== si:ch211-175m2.5 Si:ch211-175m2.5, Danio rerio [E7F1Z3] ==

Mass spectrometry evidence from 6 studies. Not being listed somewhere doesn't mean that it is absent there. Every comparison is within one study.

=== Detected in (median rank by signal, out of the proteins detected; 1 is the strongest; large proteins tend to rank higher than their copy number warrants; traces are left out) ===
- PAC2 cells: no. 780 of 6400 (1 study)
- liver: no. 880 of 5200 (1 study)
- sperm: no. 2400 of 4700 (1 study)
- ventricle: no. 2600 of 5000 (1 study)
- atrium: no. 2800 of 5300 (1 study)
- larva: no. 3400 of 6000 (1 study)
- embryo: no. 3900 of 7700 (1 study)

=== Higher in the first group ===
- day 14 (stationary phase) vs day 8 (exponential phase) — zebrafish PAC2 embryonic cell line cultured cells — 2.3× (n=4)
- day 28 (late stationary phase) vs day 4 (early exponential phase) — zebrafish PAC2 embryonic cell line cultured cells — 2.4× (n=3)
- day 18 (early stationary phase) vs day 7 (mid-exponential phase) — zebrafish PAC2 embryonic cell line cultured cells — 4.2× (n=3)